== PDHA1 (Pyruvate dehydrogenase E1 component subunit alpha), Felis catus ==

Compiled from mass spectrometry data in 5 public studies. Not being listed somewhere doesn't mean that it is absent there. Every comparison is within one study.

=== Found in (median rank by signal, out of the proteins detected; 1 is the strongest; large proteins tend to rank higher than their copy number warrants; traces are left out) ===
- heart	#69 of 530 (1 study)
- skeletal muscle	#180 of 2100 (1 study)
- oocytes	#220 of 3200 (1 study)
- brain	#210 of 1300 (1 study)
- renal medulla	#290 of 2400 (1 study)
- renal cortex	#370 of 2600 (1 study)
- connective tissue	#850 of 1800 (1 study)